## Tb927.11.4360 Protein of unknown function (DUF1014), putative, Trypanosoma brucei [Tb927.11.4360:mRNA-p1]

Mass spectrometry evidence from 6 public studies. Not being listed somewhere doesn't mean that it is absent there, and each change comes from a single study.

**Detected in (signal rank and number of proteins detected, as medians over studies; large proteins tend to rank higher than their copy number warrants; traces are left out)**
* bloodstream form [no. 1400 of 3900 (1 study)]
* cultured cells [no. 1500 of 3700 (4 studies, 1100 to 1900)]

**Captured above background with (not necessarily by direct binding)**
* streptavidin pull-downs from soluble fraction of Trypanosoma brucei procyclic cells | Y14-TurboID pull-down vs parental control | quantified only in Y14 (n=2)